## Mus musculus Top1mt DNA topoisomerase I, mitochondrial

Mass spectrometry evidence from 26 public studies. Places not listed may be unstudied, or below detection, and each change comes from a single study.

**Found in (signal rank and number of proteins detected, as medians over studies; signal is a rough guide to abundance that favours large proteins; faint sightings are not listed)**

• cortical GFP-negative cells [rank 990 of 4700 (1 study)]
• femur [rank 1200 of 6200 (1 study)]
• forearm bone [rank 1300 of 6400 (1 study)]
• pelvis [rank 1300 of 6100 (1 study)]
• T cells [rank 1800 of 7400 (1 study)]
• right ventricle [rank 1600 of 4900 (1 study)]
• brown adipose tissue [rank 1700 of 5400 (2 studies, 1100 to 2400)]
• calvaria [rank 1600 of 4600 (1 study)]
• bone marrow inflammatory monocytes [rank 3100 of 6700 (1 study)]
• kidney [rank 3700 of 7900 (3 studies, 3400 to 5900)]
• NIH-3T3 cells [rank 3300 of 5700 (1 study)]
• hepatocytes [rank 3800 of 7100 (2 studies, 2800 to 4800)]
• liver [rank 3700 of 6400 (6 studies, 1500 to 6300)]
• Hepa 1-6 cells [rank 4400 of 7800 (1 study)]
• B cells [rank 4700 of 7500 (1 study)]

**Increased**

• wild-type C. rodentium-attached cells (6 dpi) vs uninfected, in EpCAM+ colonic epithelial cells sorted from distal colon of C57BL/6 mice: 1.3× (n=3)
• CRM12 C. rodentium-attached cells (6 dpi) vs uninfected, in EpCAM+ colonic epithelial cells sorted from distal colon of C57BL/6 mice: 1.5× (n=3)
• CYLD-deficient vs wild-type, day 3 of reprogramming, in mouse embryonic fibroblasts and early iPSC colonies during reprogramming with Yamanaka factors: 1.5× (n=3)
• CYLD-deficient vs wild-type, day 4 of reprogramming, in mouse embryonic fibroblasts and early iPSC colonies during reprogramming with Yamanaka factors: 1.5× (n=3)
• liver-specific Lonp1 knockout vs wild type, in liver of mice: 2× (n=3)

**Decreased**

• rapamycin vs no rapamycin, both with anti-IgM + anti-CD40 + IL-4, in primary B cells from mouse lymph nodes, activated in culture: quantified only in IgM+CD40+IL-4 (n=3)
• Compound 27 Elovl1 inhibitor (7 days) vs vehicle, in membrane fraction of bone marrow cells from INR leukemic mice co-cultured with bone marrow endothelial cells: 1.7× (n=3)
• zygotene vs leptotene spermatocytes, in sorted male germ cells from mouse testis: 1.9× (n=3)